Protein changes in human CD8+ T cells 12 hours after anti-CD3/CD28 stimulation with IL-2

CD8+ T cells purified from the blood of healthy donors were cultured with anti-CD3/CD28 antibody beads and interleukin-2, and compared after 12 h with cells lysed immediately after isolation. The beads mimic T-cell receptor engagement with co-stimulation, which drives cell growth before division starts.

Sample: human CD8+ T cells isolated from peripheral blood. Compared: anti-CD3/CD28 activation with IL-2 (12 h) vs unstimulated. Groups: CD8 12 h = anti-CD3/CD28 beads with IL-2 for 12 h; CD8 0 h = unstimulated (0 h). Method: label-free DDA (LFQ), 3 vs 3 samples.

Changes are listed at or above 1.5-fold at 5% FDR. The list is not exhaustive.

Of 2463 proteins compared, 3 were higher and none lower in “CD8 12 h” than in “CD8 0 h”.

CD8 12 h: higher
gene name,accession,name,fold,consistent replicates
FASN,P49327,Fatty acid synthase,14-fold,3/3
SLC3A2,P08195,Amino acid transporter heavy chain SLC3A2,10-fold,3/3
NAMPT,P43490,Nicotinamide phosphoribosyltransferase,5-fold,3/3

Fatty acid synthase, the amino-acid transporter subunit SLC3A2 and the NAD+ salvage enzyme NAMPT all rise, reflecting early anabolic growth of activated T cells. The baseline cells were not cultured, so time in culture may contribute.